CHLRE_10g439700v5 RRM domain-containing protein in Chlamydomonas reinhardtii

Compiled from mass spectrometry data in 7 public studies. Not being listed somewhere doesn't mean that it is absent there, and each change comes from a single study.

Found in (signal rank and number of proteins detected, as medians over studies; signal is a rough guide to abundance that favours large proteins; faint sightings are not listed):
• cultured cells [#1500 of 2900 (6 studies, 890 to 5300)]

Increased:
• high light for 24 h vs normal light — Chlamydomonas reinhardtii cells grown photoautotrophically in TP medium (strains CC-124, CC-125 and CC-4375 IFT46::YFP) — 2.3x (n=12)
• very low CO2 (24 h) vs high CO2, in wild type — Chlamydomonas reinhardtii CC-4349 cells grown photoautotrophically — 3.4x (n=6)